# AFDN – Afadin, adherens junction formation factor, Canis lupus [A0A5F4CMU1]

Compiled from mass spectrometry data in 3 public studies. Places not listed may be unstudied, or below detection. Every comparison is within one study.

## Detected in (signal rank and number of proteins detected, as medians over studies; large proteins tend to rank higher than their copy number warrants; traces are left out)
  mammary tumor — #970 of 2000 (1 study)
  endothelial colony-forming cells — #2900 of 7200 (1 study)

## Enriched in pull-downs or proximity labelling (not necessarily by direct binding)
  Pals1-APEX2-EGFP with H2O2 (0 min) vs no-peroxide control [streptavidin pull-downs of APEX2 proximity-labelled proteins from MDCK-II cells]: 12-fold (n=3)